== VIT_06s0009g01670 (FHA domain-containing protein), Vitis vinifera ==

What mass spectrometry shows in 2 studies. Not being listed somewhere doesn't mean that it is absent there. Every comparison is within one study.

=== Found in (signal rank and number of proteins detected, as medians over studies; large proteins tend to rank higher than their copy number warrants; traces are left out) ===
  leaf (Vitis vinifera with Grapevine red blotch virus)  no. 270 of 3000 (1 study)
  leaf  no. 270 of 2900 (1 study)
  young leaf  no. 290 of 2400 (1 study)
  young leaf (Vitis vinifera with Grapevine red blotch virus)  no. 320 of 2400 (1 study)
  leaf petiole  no. 560 of 3900 (1 study)
  leaf petiole (Vitis vinifera with Grapevine red blotch virus)  no. 660 of 4000 (1 study)
  berry skin  no. 650 of 1000 (1 study)